== Probable pectinesterase/pectinesterase inhibitor 34 (PME34), Arabidopsis thaliana [Q9M3B0] ==

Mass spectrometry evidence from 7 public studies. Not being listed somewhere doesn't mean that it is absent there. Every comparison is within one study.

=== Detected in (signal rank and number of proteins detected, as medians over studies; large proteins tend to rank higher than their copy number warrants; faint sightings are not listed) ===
whole plant [no. 3000 of 7300 (2 studies, 2400 to 3700)]
seedling [no. 2600 of 4900 (3 studies, 2500 to 3400)]

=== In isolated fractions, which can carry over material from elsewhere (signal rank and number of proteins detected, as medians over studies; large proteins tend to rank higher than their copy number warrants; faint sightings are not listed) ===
leaf apoplast, apoplastic fluid (Arabidopsis thaliana with Albugo candida) [no. 550 of 2000 (1 study)]
leaf apoplast, apoplastic fluid (Arabidopsis thaliana with Albugo laibachii) [no. 600 of 2000 (1 study)]

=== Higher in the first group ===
cold acclimation vs non-acclimated, in apoplastic cell wall-associated proteins extracted with CaCl2 from rosettes of Arabidopsis thaliana accession Col-0: 2.4-fold (n=4)